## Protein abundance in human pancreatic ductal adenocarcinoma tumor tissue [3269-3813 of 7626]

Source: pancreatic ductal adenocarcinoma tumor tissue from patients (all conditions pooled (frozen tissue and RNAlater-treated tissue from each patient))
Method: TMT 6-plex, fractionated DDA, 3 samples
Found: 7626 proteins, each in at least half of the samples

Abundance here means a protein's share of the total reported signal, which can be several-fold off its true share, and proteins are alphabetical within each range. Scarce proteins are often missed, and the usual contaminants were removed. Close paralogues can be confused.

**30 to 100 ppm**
Gene,Protein name
AASS,"Alpha-aminoadipic semialdehyde synthase, mitochondrial"
ABCC1,Multidrug resistance-associated protein 1
ABCC3,ATP-binding cassette sub-family C member 3
ABHD11,sn-1-specific diacylglycerol lipase ABHD11
ABHD12,Lysophosphatidylserine lipase ABHD12
ACADSB,"Short/branched chain specific acyl-CoA dehydrogenase, mitochondrial"
ACOX3,Peroxisomal acyl-coenzyme A oxidase 3
ACSS3,"Acyl-CoA synthetase short-chain family member 3, mitochondrial"
ADRM1,Proteasomal ubiquitin receptor ADRM1
ALDOB,Fructose-bisphosphate aldolase B
ALOX5AP,Arachidonate 5-lipoxygenase-activating protein
ANAPC5,Anaphase-promoting complex subunit 5
ANGPTL2,Angiopoietin-related protein 2
ANK2,Ankyrin-2
ANKHD1,Ankyrin repeat and KH domain-containing protein 1
APOM,Apolipoprotein M
ARHGAP12,Rho GTPase-activating protein 12
ARID1B,AT-rich interactive domain-containing protein 1B
ARL2,ADP-ribosylation factor-like protein 2
ARMCX3,Armadillo repeat-containing X-linked protein 3
ARSB,Arylsulfatase B
ATAD1,Outer mitochondrial transmembrane helix translocase
BICC1,Protein bicaudal C homolog 1
BOLA2,BolA-like protein 2
BRK1,Protein BRICK1
BST2,Bone marrow stromal antigen 2
C2CD5,C2 domain-containing protein 5
C4A,Complement C4-A
CAMK2G,Calcium/calmodulin-dependent protein kinase type II subunit gamma
CARS2,"Probable cysteine--tRNA ligase, mitochondrial"
CCDC88A,Girdin
CCN2,CCN family member 2
CD276,CD276 antigen
CDK5,Cyclin-dependent kinase 5
CDKN2AIP,CDKN2A-interacting protein
CEMIP2,Cell surface hyaluronidase CEMIP2
CFL2,Cofilin-2
CHMP1B,Charged multivesicular body protein 1b
CLPB,Mitochondrial disaggregase
CMPK2,"UMP-CMP kinase 2, mitochondrial"
CNRIP1,CB1 cannabinoid receptor-interacting protein 1
COG8,Conserved oligomeric Golgi complex subunit 8
COL16A1,Collagen alpha-1(XVI) chain
COMMD1,COMM domain-containing protein 1
COMMD9,COMM domain-containing protein 9
COX7A1,"Cytochrome c oxidase subunit 7A1, mitochondrial"
CPSF3,Cleavage and polyadenylation specificity factor subunit 3
CPXM2,Inactive carboxypeptidase-like protein X2
CRIP2,Cysteine-rich protein 2
DAAM1,Disheveled-associated activator of morphogenesis 1
DCTD,Deoxycytidylate deaminase
DCUN1D1,DCN1-like protein 1
DHX38,Pre-mRNA-splicing factor ATP-dependent RNA helicase PRP16
DOCK9,Dedicator of cytokinesis protein 9
DOK2,Docking protein 2
DTD1,D-aminoacyl-tRNA deacylase 1
DYNLRB1,Dynein light chain roadblock-type 1
ECE1,Endothelin-converting enzyme 1
EHBP1L1,EH domain-binding protein 1-like protein 1
EIF2B4,Translation initiation factor eIF2B subunit delta
EML1,Echinoderm microtubule-associated protein-like 1
EPCAM,Epithelial cell adhesion molecule
EPM2AIP1,EPM2A-interacting protein 1
EPN1,Epsin-1
EPS8L2,Epidermal growth factor receptor kinase substrate 8-like protein 2
ERG28,Ergosterol biosynthetic protein 28 homolog
FAH,Fumarylacetoacetase
FCSK,L-fucose kinase
FDFT1,Squalene synthase
FIP1L1,Pre-mRNA 3'-end-processing factor FIP1
FNBP1L,Formin-binding protein 1-like
FRZB,Secreted frizzled-related protein 3
FUCA2,Plasma alpha-L-fucosidase
FUT8,"Alpha-(1,6)-fucosyltransferase"
FXR1,RNA-binding protein FXR1
GALC,Galactocerebrosidase
GALNS,N-acetylgalactosamine-6-sulfatase
GALNT4,Polypeptide N-acetylgalactosaminyltransferase 4
GAMT,Guanidinoacetate N-methyltransferase
GIGYF2,GRB10-interacting GYF protein 2
GIT1,ARF GTPase-activating protein GIT1
GLRX5,"Glutaredoxin-related protein 5, mitochondrial"
GLTP,Glycolipid transfer protein
GMIP,GEM-interacting protein
GNAO1,Guanine nucleotide-binding protein G(o) subunit alpha
GNG10,Guanine nucleotide-binding protein G(I)/G(S)/G(O) subunit gamma-10
GPD1,"Glycerol-3-phosphate dehydrogenase [NAD(+)], cytoplasmic"
GTF2F1,General transcription factor IIF subunit 1
GTPBP1,GTP-binding protein 1
H1-1,Histone H1.1
HDAC6,Protein deacetylase HDAC6
HID1,Protein HID1
HLA-B,"HLA class I histocompatibility antigen, B alpha chain"
HLA-C,"HLA class I histocompatibility antigen, C alpha chain"
HLA-DQB1,"HLA class II histocompatibility antigen, DQ beta 1 chain"
HLTF,Helicase-like transcription factor
HNRNPLL,Heterogeneous nuclear ribonucleoprotein L-like
IGHV3-49,Immunoglobulin heavy variable 3-49
IGKV1-27,Immunoglobulin kappa variable 1-27
IGLV3-21/IGLV3-9,Immunoglobulin lambda variable 3-21
INTS13,Integrator complex subunit 13
IRAK4,Interleukin-1 receptor-associated kinase 4
LAMTOR5,Ragulator complex protein LAMTOR5
LCLAT1,Lysocardiolipin acyltransferase 1
LEFTY1/LEFTY2,Left-right determination factor 1
LGALS8,Galectin-8
LHPP,Phospholysine phosphohistidine inorganic pyrophosphate phosphatase
LPXN,Leupaxin
LRCH4,Leucine-rich repeat and calponin homology domain-containing protein 4
MAN1A2,"Mannosyl-oligosaccharide 1,2-alpha-mannosidase IB"
MAN2B2,Epididymis-specific alpha-mannosidase
MAP2K3,Dual specificity mitogen-activated protein kinase kinase 3
MAPK13,Mitogen-activated protein kinase 13
MCEE,"Methylmalonyl-CoA epimerase, mitochondrial"
MCM6,DNA replication licensing factor MCM6
ME1,NADP-dependent malic enzyme
MEPCE,7SK snRNA methylphosphate capping enzyme
MICAL2,[F-actin]-monooxygenase MICAL2
MICU2,"Calcium uptake protein 2, mitochondrial"
MID1,E3 ubiquitin-protein ligase Midline-1
MIPEP,Mitochondrial intermediate peptidase
MMP7,Matrilysin
MMP8,Neutrophil collagenase
MPC2,Mitochondrial pyruvate carrier 2
MRI1,Methylthioribose-1-phosphate isomerase
MROH1,Maestro heat-like repeat-containing protein family member 1
MRPL20,Large ribosomal subunit protein bL20m
MRPL28,Large ribosomal subunit protein bL28m
MRPL38,Large ribosomal subunit protein mL38
MRPL46,Large ribosomal subunit protein mL46
MRPS18A,Large ribosomal subunit protein mL66
MRPS2,Small ribosomal subunit protein uS2m
MRPS7,Small ribosomal subunit protein uS7m
MSH6,DNA mismatch repair protein Msh6
MT-ND2,NADH-ubiquinone oxidoreductase chain 2
MTERF1,"Transcription termination factor 1, mitochondrial"
MTHFD1L,"Monofunctional C1-tetrahydrofolate synthase, mitochondrial"
NAA16,"N-alpha-acetyltransferase 16, NatA auxiliary subunit"
NCK1,SH2/SH3 adapter protein NCK1
NCOR2,Nuclear receptor corepressor 2
NDUFAF4,NADH dehydrogenase [ubiquinone] 1 alpha subcomplex assembly factor 4
NDUFB11,"NADH dehydrogenase [ubiquinone] 1 beta subcomplex subunit 11, mitochondrial"
NDUFC1,"NADH dehydrogenase [ubiquinone] 1 subunit C1, mitochondrial"
NDUFS6,"NADH dehydrogenase [ubiquinone] iron-sulfur protein 6, mitochondrial"
NECTIN2,Nectin-2
NEK7,Serine/threonine-protein kinase Nek7
NEMF,Ribosome quality control complex subunit NEMF
NENF,Neudesin
NFIA,Nuclear factor 1 A-type
NMES1,Normal mucosa of esophagus-specific gene 1 protein
NOC2L,Nucleolar complex protein 2 homolog
NPEPL1,Probable aminopeptidase NPEPL1
NT5C3A,Cytosolic 5'-nucleotidase 3A
NT5DC2,5'-nucleotidase domain-containing protein 2
NUDT2,Bis(5'-nucleosyl)-tetraphosphatase [asymmetrical]
NUFIP2,FMR1-interacting protein NUFIP2
NUP50,Nuclear pore complex protein Nup50
NXN,Nucleoredoxin
P2RX4,P2X purinoceptor 4
PAFAH1B3,Platelet-activating factor acetylhydrolase IB subunit alpha1
PARN,Poly(A)-specific ribonuclease PARN
PARP10,Protein mono-ADP-ribosyltransferase PARP10
PARP12,Protein mono-ADP-ribosyltransferase PARP12
PBDC1,Protein PBDC1
PDPK1/PDPK2P,3-phosphoinositide-dependent protein kinase 1
PDXP,Chronophin
PFN2,Profilin-2
PGAM5,"Serine/threonine-protein phosphatase PGAM5, mitochondrial"
PHYKPL,5-phosphohydroxy-L-lysine phospho-lyase
PIGT,GPI-anchor transamidase component PIGT
PIK3C3,Phosphatidylinositol 3-kinase catalytic subunit type 3
PLAUR,Urokinase plasminogen activator surface receptor
POGLUT1,Protein O-glucosyltransferase 1
POLDIP3,Polymerase delta-interacting protein 3
POLR2E,"DNA-directed RNA polymerases I, II, and III subunit RPABC1"
PPIH,Peptidyl-prolyl cis-trans isomerase H
PPP2R5C,Serine/threonine-protein phosphatase 2A 56 kDa regulatory subunit gamma isoform
PPP2R5E,Serine/threonine-protein phosphatase 2A 56 kDa regulatory subunit epsilon isoform
PPP3R1,Calcineurin subunit B type 1
PPP6R2,Serine/threonine-protein phosphatase 6 regulatory subunit 2
PRAM1,PML-RARA-regulated adapter molecule 1
PRPSAP1,Phosphoribosyl pyrophosphate synthase-associated protein 1
PSMD9,26S proteasome non-ATPase regulatory subunit 9
PSMF1,Proteasome inhibitor PI31 subunit
PTBP3,Polypyrimidine tract-binding protein 3
PTRH2,"Peptidyl-tRNA hydrolase 2, mitochondrial"
PUM1,Pumilio homolog 1
QSOX2,Sulfhydryl oxidase 2
RAB22A,Ras-related protein Rab-22A
RAB3C,Ras-related protein Rab-3C
RAB8B,Ras-related protein Rab-8B
RAC2,Ras-related C3 botulinum toxin substrate 2
RALB,Ras-related protein Ral-B
RALGAPB,Ral GTPase-activating protein subunit beta
RARRES2,Retinoic acid receptor responder protein 2
RASA1,Ras GTPase-activating protein 1
REL,Proto-oncogene c-Rel
REXO2,"Oligoribonuclease, mitochondrial"
RFC4,Replication factor C subunit 4
RHPN2,Rhophilin-2
RNF20,E3 ubiquitin-protein ligase BRE1A
RP2,Protein XRP2
RPAP3,RNA polymerase II-associated protein 3
SCAF4,SR-related and CTD-associated factor 4
SCAMP1,Secretory carrier-associated membrane protein 1
SCARF2,Scavenger receptor class F member 2
SCLY,Selenocysteine lyase
SDCBP,Syntenin-1
SEPTIN10,Septin-10
SLC12A4,Solute carrier family 12 member 4
SLC39A11,Zinc transporter ZIP11
SLIRP,"SRA stem-loop-interacting RNA-binding protein, mitochondrial"
SMARCC1,SWI/SNF complex subunit SMARCC1
SMTN,Smoothelin
SNF8,Vacuolar-sorting protein SNF8
SPINT1,Kunitz-type protease inhibitor 1
SPINT2,Kunitz-type protease inhibitor 2
SRBD1,S1 RNA-binding domain-containing protein 1
SRGAP2/SRGAP2C,SLIT-ROBO Rho GTPase-activating protein 2
SST,Somatostatin
STX2,Syntaxin-2
STX4,Syntaxin-4
SULT1C2,Sulfotransferase 1C2
SUPV3L1,"ATP-dependent RNA helicase SUPV3L1, mitochondrial"
SYNJ2BP,Synaptojanin-2-binding protein
TAOK1,Serine/threonine-protein kinase TAO1
TASOR,Protein TASOR
TBC1D23,TBC1 domain family member 23
TBC1D8B,TBC1 domain family member 8B
TCAF1,TRPM8 channel-associated factor 1
TCF25,Ribosome quality control complex subunit TCF25
TGFBRAP1,Transforming growth factor-beta receptor-associated protein 1
TMEM65,Transmembrane protein 65
TP53RK,EKC/KEOPS complex subunit TP53RK
TRAPPC5,Trafficking protein particle complex subunit 5
TRIM22,E3 ubiquitin-protein ligase TRIM22
TSPAN14,Tetraspanin-14
TUBGCP3,Gamma-tubulin complex component 3
UBE2E1,Ubiquitin-conjugating enzyme E2 E1
UBR5,E3 ubiquitin-protein ligase UBR5
VAMP3,Vesicle-associated membrane protein 3
VPS28,Vacuolar protein sorting-associated protein 28 homolog
VPS41,Vacuolar protein sorting-associated protein 41 homolog
WBP2,WW domain-binding protein 2
WDFY4,WD repeat- and FYVE domain-containing protein 4
WDR12,Ribosome biogenesis protein WDR12
WIPF1,WAS/WASL-interacting protein family member 1
XRCC4,DNA repair protein XRCC4
XYLT1,Xylosyltransferase 1
YY1,Transcriptional repressor protein YY1
ZC3H14,Zinc finger CCCH domain-containing protein 14
ZCCHC8,Zinc finger CCHC domain-containing protein 8

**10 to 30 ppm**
Gene,Description
ABCB7,"Iron-sulfur clusters transporter ABCB7, mitochondrial"
ABCF3,ATP-binding cassette sub-family F member 3
ADA2,Adenosine deaminase 2
ADI1,Acireductone dioxygenase
ADIRF,Adipogenesis regulatory factor
AGR3,Anterior gradient protein 3
AHR,Aryl hydrocarbon receptor
AKT2,RAC-beta serine/threonine-protein kinase
ALDH1L1,Cytosolic 10-formyltetrahydrofolate dehydrogenase
ALG6,"Dolichyl pyrophosphate Man9GlcNAc2 alpha-1,3-glucosyltransferase"
APIP,Methylthioribulose-1-phosphate dehydratase
APOL1,Apolipoprotein L1
APP,Amyloid-beta precursor protein
ARFIP2,Arfaptin-2
ARHGAP35,Rho GTPase-activating protein 35
ARMCX2,Armadillo repeat-containing X-linked protein 2
ATG16L1,Autophagy-related protein 16-1
ATP5MK,"ATP synthase F(0) complex subunit k, mitochondrial"
ATRX,Transcriptional regulator ATRX
BAIAP2,BAR/IMD domain-containing adapter protein 2
BCL2L15,Bcl-2-like protein 15
BDH1,"D-beta-hydroxybutyrate dehydrogenase, mitochondrial"
BMP2K,BMP-2-inducible protein kinase
BNIP1,Vesicle transport protein SEC20
BPHL,Serine hydrolase BPHL
C8G,Complement component C8 gamma chain
CALCOCO2,Calcium-binding and coiled-coil domain-containing protein 2
CAPN7,Calpain-7
CASP7,Caspase-7
CAV2,Caveolin-2
CCDC91,Coiled-coil domain-containing protein 91
CD36,Platelet glycoprotein 4
CD48,CD48 antigen
CD5L,CD5 antigen-like
CDC23,Cell division cycle protein 23 homolog
CDC73,Parafibromin
CETN2,Centrin-2
CHTOP,Chromatin target of PRMT1 protein
CIB1,Calcium and integrin-binding protein 1
CLSTN1,Calsyntenin-1
CLYBL,"Citramalyl-CoA lyase, mitochondrial"
CNNM4,Metal transporter CNNM4
CNOT10,CCR4-NOT transcription complex subunit 10
COA3,"Cytochrome c oxidase assembly factor 3 homolog, mitochondrial"
COMMD4,COMM domain-containing protein 4
CPNE2,Copine-2
CREBBP,CREB-binding protein
CRIP1,Cysteine-rich protein 1
CRYBG1,Beta/gamma crystallin domain-containing protein 1
CRYZL1,Quinone oxidoreductase-like protein 1
CSNK1G2,Casein kinase I isoform gamma-2
CTH,Cystathionine gamma-lyase
CTR9,RNA polymerase-associated protein CTR9 homolog
CUL7,Cullin-7
CXCL14,C-X-C motif chemokine 14
CYP1B1,Cytochrome P450 1B1
DAGLB,Diacylglycerol lipase-beta
DAPK1,Death-associated protein kinase 1
DCAF1,DDB1- and CUL4-associated factor 1
DDX50,ATP-dependent RNA helicase DDX50
DEF6,Differentially expressed in FDCP 6 homolog
DENND10/DENND10P1,DENN domain-containing protein 10
DHCR24,Delta(24)-sterol reductase
DHRS1,Dehydrogenase/reductase SDR family member 1
DHX16,Pre-mRNA-splicing factor ATP-dependent RNA helicase DHX16
DIMT1,Dimethyladenosine transferase
DIS3L2,DIS3-like exonuclease 2
DNAJB6,DnaJ homolog subfamily B member 6
DOCK6,Dedicator of cytokinesis protein 6
EGFR,Epidermal growth factor receptor
EHD3,EH domain-containing protein 3
EIF2B2,Translation initiation factor eIF2B subunit beta
ELOA,Elongin-A
ENPP4,Bis(5'-adenosyl)-triphosphatase ENPP4
ESRP1,Epithelial splicing regulatory protein 1
EVPL,Envoplakin
EXOC6,Exocyst complex component 6
FARP2,"FERM, ARHGEF and pleckstrin domain-containing protein 2"
FBN2,Fibrillin-2
FCGR2A,Low affinity immunoglobulin gamma Fc region receptor II-a
FCN1,Ficolin-1
FGD4,"FYVE, RhoGEF and PH domain-containing protein 4"
FLAD1,FAD synthase
FMO3,Flavin-containing monooxygenase 3
FMR1,Fragile X messenger ribonucleoprotein 1
FOXK1,Forkhead box protein K1
FRMD8/FRMD8P1,FERM domain-containing protein 8
FUT11,GDP-fucose protein O-fucosyltransferase 4
FYB1,FYN-binding protein 1
GFPT2,Glutamine--fructose-6-phosphate aminotransferase [isomerizing] 2
GGCX,Vitamin K-dependent gamma-carboxylase
GHDC,GH3 domain-containing protein
GIPC1,PDZ domain-containing protein GIPC1
GLA,Alpha-galactosidase A
GNL1,Guanine nucleotide-binding protein-like 1
GPAA1,GPI-anchor transamidase component GPAA1
GPC6,Glypican-6
GRPEL1,"GrpE protein homolog 1, mitochondrial"
GRWD1,Glutamate-rich WD repeat-containing protein 1
GTF2F2,General transcription factor IIF subunit 2
GTF3C1,General transcription factor 3C polypeptide 1
H2AC7/H2AC25/H2AC4,Histone H2A type 1-D
HAAO,"3-hydroxyanthranilate 3,4-dioxygenase"
HACD2,Very-long-chain (3R)-3-hydroxyacyl-CoA dehydratase 2
HBS1L,HBS1-like protein
HDHD5,Haloacid dehalogenase-like hydrolase domain-containing 5
HEATR5A,HEAT repeat-containing protein 5A
HINT2,Adenosine 5'-monophosphoramidase HINT2
HINT3,Adenosine 5'-monophosphoramidase HINT3
HMGCS1,"Hydroxymethylglutaryl-CoA synthase, cytoplasmic"
HSD11B1,11-beta-hydroxysteroid dehydrogenase 1
HSP90AB4P,Putative heat shock protein HSP 90-beta 4
HSPB6,Heat shock protein beta-6
HYCC1,Hyccin
ICA1,Islet cell autoantigen 1
IFIT2,Interferon-induced protein with tetratricopeptide repeats 2
IFT27,Intraflagellar transport protein 27 homolog
IGFALS,Insulin-like growth factor-binding protein complex acid labile subunit
IGHD,Immunoglobulin heavy constant delta
IGHV3-72,Immunoglobulin heavy variable 3-72
IGKV3-11/IGKV3D-11,Immunoglobulin kappa variable 3-11
IGLV3-10,Immunoglobulin lambda variable 3-10
IL1RAP,Interleukin-1 receptor accessory protein
INTS1,Integrator complex subunit 1
IRF2BP2,Interferon regulatory factor 2-binding protein 2
ITGA3,Integrin alpha-3
ITPRIP,"Inositol 1,4,5-trisphosphate receptor-interacting protein"
KBTBD11,Kelch repeat and BTB domain-containing protein 11
KDELR1,ER lumen protein-retaining receptor 1
KDM3B,Lysine-specific demethylase 3B
KIFBP,KIF-binding protein
KYNU,Kynureninase
LDLRAP1,Low density lipoprotein receptor adapter protein 1
LLGL2,LLGL scribble cell polarity complex component 2
LSAMP,Limbic system-associated membrane protein
LSM12,Protein LSM12
LZTFL1,Leucine zipper transcription factor-like protein 1
M6PR,Cation-dependent mannose-6-phosphate receptor
MAEA,E3 ubiquitin-protein transferase MAEA
MAN2C1,Alpha-mannosidase 2C1
MAP2K4,Dual specificity mitogen-activated protein kinase kinase 4
MAP4K5,Mitogen-activated protein kinase kinase kinase kinase 5
MAP7D1,MAP7 domain-containing protein 1
MAPK7,Mitogen-activated protein kinase 7
MARK3,MAP/microtubule affinity-regulating kinase 3
MCM4,DNA replication licensing factor MCM4
MDK,Midkine
MGAT2,"Alpha-1,6-mannosyl-glycoprotein 2-beta-N-acetylglucosaminyltransferase"
MGLL,Monoglyceride lipase
MICU1,"Calcium uptake protein 1, mitochondrial"
MIOS,GATOR2 complex protein MIOS
MKRN2,E3 ubiquitin-protein ligase makorin-2
MMP12,Macrophage metalloelastase
MOCS3,Adenylyltransferase and sulfurtransferase MOCS3
MPHOSPH10,U3 small nucleolar ribonucleoprotein protein MPP10
MRPS31,Small ribosomal subunit protein mS31
MT-ND1,NADH-ubiquinone oxidoreductase chain 1
MTHFS,5-formyltetrahydrofolate cyclo-ligase
MTMR1,Phosphatidylinositol-3-phosphate phosphatase MTMR1
MTR,Methionine synthase
MYO5B,Unconventional myosin-Vb
NADSYN1,Glutamine-dependent NAD(+) synthetase
NAIP,Baculoviral IAP repeat-containing protein 1
NAXD,ATP-dependent (S)-NAD(P)H-hydrate dehydratase
NBEAL1,Neurobeachin-like protein 1
NDUFA4L2,NADH dehydrogenase [ubiquinone] 1 alpha subcomplex subunit 4-like 2
NDUFAF2,NADH dehydrogenase [ubiquinone] 1 alpha subcomplex assembly factor 2
NDUFAF3,NADH dehydrogenase [ubiquinone] 1 alpha subcomplex assembly factor 3
NDUFB3,NADH dehydrogenase [ubiquinone] 1 beta subcomplex subunit 3
NFATC2,"Nuclear factor of activated T-cells, cytoplasmic 2"
NFXL1,NF-X1-type zinc finger protein NFXL1
NOL11,Nucleolar protein 11
NRBP1,Nuclear receptor-binding protein
NRP2,Neuropilin-2
NUDCD1,NudC domain-containing protein 1
NUDT16,U8 snoRNA-decapping enzyme
NUDT9,"ADP-ribose pyrophosphatase, mitochondrial"
NUP35,Nucleoporin NUP35
NUP58,Nucleoporin p58/p45
OMA1,"Metalloendopeptidase OMA1, mitochondrial"
PADI4,Protein-arginine deiminase type-4
PAK1,Serine/threonine-protein kinase PAK 1
PAK1IP1,p21-activated protein kinase-interacting protein 1
PALM,Paralemmin-1
PAPOLA,Poly(A) polymerase alpha
PARD3,Partitioning defective 3 homolog
PCBD2,Pterin-4-alpha-carbinolamine dehydratase 2
PCNP,PEST proteolytic signal-containing nuclear protein
PEX14,Peroxisomal membrane protein PEX14
PHIP,PH-interacting protein
PIK3C2A,Phosphatidylinositol 4-phosphate 3-kinase C2 domain-containing subunit alpha
PLA2G2A,"Phospholipase A2, membrane associated"
PLCG1,"1-phosphatidylinositol 4,5-bisphosphate phosphodiesterase gamma-1"
PLD1,Phospholipase D1
PLIN4,Perilipin-4
PMVK,Phosphomevalonate kinase
PNKP,Bifunctional polynucleotide phosphatase/kinase
PODXL,Podocalyxin
POFUT2,GDP-fucose protein O-fucosyltransferase 2
POLD1,DNA polymerase delta catalytic subunit
POTEE,POTE ankyrin domain family member E
PPIG,Peptidyl-prolyl cis-trans isomerase G
PPIP5K2,Inositol hexakisphosphate and diphosphoinositol-pentakisphosphate kinase 2
PPM1A,Protein phosphatase 1A
PPOX,Protoporphyrinogen oxidase
PPP1R10,Serine/threonine-protein phosphatase 1 regulatory subunit 10
PRPF38A,Pre-mRNA-splicing factor 38A
PRPS2,Ribose-phosphate pyrophosphokinase 2
PTPRA,Receptor-type tyrosine-protein phosphatase alpha
PTTG1IP,Pituitary tumor-transforming gene 1 protein-interacting protein
QKI,KH domain-containing RNA-binding protein QKI
RAB12,Ras-related protein Rab-12
RABAC1,Prenylated Rab acceptor protein 1
RABEP2,Rab GTPase-binding effector protein 2
RAPGEF1,Rap guanine nucleotide exchange factor 1
RAVER1,Ribonucleoprotein PTB-binding 1
RBM10,RNA-binding protein 10
RBM12B,RNA-binding protein 12B
RBM22,Pre-mRNA-splicing factor RBM22
RBM3,RNA-binding protein 3
RBM47,RNA-binding protein 47
RCOR1,REST corepressor 1
RDH14,Retinol dehydrogenase 14
RECK,Reversion-inducing cysteine-rich protein with Kazal motifs
REPS1,RalBP1-associated Eps domain-containing protein 1
RFC2,Replication factor C subunit 2
RICTOR,Rapamycin-insensitive companion of mTOR
RIF1,Telomere-associated protein RIF1
RIPOR1,Rho family-interacting cell polarization regulator 1
RNASE3,Eosinophil cationic protein
RNASEL,2-5A-dependent ribonuclease
RNPS1,RNA-binding protein with serine-rich domain 1
RPL26L1,Ribosomal protein uL24-like
SAMD9L,Sterile alpha motif domain-containing protein 9-like
SARG,Specifically androgen-regulated gene protein
SDHC,"Succinate dehydrogenase cytochrome b560 subunit, mitochondrial"
SF3A2,Splicing factor 3A subunit 2
SGCE,Epsilon-sarcoglycan
SHFL,Shiftless antiviral inhibitor of ribosomal frameshifting protein
SIAE,Sialate O-acetylesterase
SLC1A5,Neutral amino acid transporter B(0)
SLC30A7,Zinc transporter 7
SLPI,Antileukoproteinase
SMAP1,Stromal membrane-associated protein 1
SMARCA1,SWI/SNF-related matrix-associated actin-dependent regulator of chromatin subfamily A member 1
SMARCD1,SWI/SNF-related matrix-associated actin-dependent regulator of chromatin subfamily D member 1
SNCA,Alpha-synuclein
SNX17,Sorting nexin-17
SNX7,Sorting nexin-7
SPG7,Mitochondrial inner membrane m-AAA protease component paraplegin
SPON2,Spondin-2
SPRYD4,SPRY domain-containing protein 4
SPTLC2,Serine palmitoyltransferase 2
SREK1,Splicing regulatory glutamine/lysine-rich protein 1
SRPK2,SRSF protein kinase 2
SRRM1,Serine/arginine repetitive matrix protein 1
SRSF2,Serine/arginine-rich splicing factor 2
STEAP3,Metalloreductase STEAP3
STON1,Stonin-1
STS,Steryl-sulfatase
STX16,Syntaxin-16
STXBP5,Syntaxin-binding protein 5
SURF6,Surfeit locus protein 6
TBC1D1,TBC1 domain family member 1
TBC1D13,TBC1 domain family member 13
TBC1D4,TBC1 domain family member 4
TBCEL,Tubulin-specific chaperone cofactor E-like protein
TIMM8A,Mitochondrial import inner membrane translocase subunit Tim8 A
TIMM8B,Mitochondrial import inner membrane translocase subunit Tim8 B
TIPRL,TIP41-like protein
TK2,"Thymidine kinase 2, mitochondrial"
TLR3,Toll-like receptor 3
TMT1B,Thiol S-methyltransferase TMT1B
TOR1A,Torsin-1A
TPRG1L,Tumor protein p63-regulated gene 1-like protein
TRAPPC12,Trafficking protein particle complex subunit 12
TRAPPC3,Trafficking protein particle complex subunit 3
TRPM4,Transient receptor potential cation channel subfamily M member 4
TSTD1,Thiosulfate:glutathione sulfurtransferase
UBFD1,Ubiquitin domain-containing protein UBFD1
UBXN4,UBX domain-containing protein 4
UNC13B,Protein unc-13 homolog B
USP4,Ubiquitin carboxyl-terminal hydrolase 4
UTP20,Small subunit processome component 20 homolog
UTP4,U3 small nucleolar RNA-associated protein 4 homolog
VPS26C,Vacuolar protein sorting-associated protein 26C
VPS33B,Vacuolar protein sorting-associated protein 33B
WDR33,pre-mRNA 3' end processing protein WDR33
WFS1,Wolframin
YME1L1,ATP-dependent zinc metalloprotease YME1L1
YTHDC1,YTH domain-containing protein 1
ZFYVE26,Zinc finger FYVE domain-containing protein 26
ZRANB2,Zinc finger Ran-binding domain-containing protein 2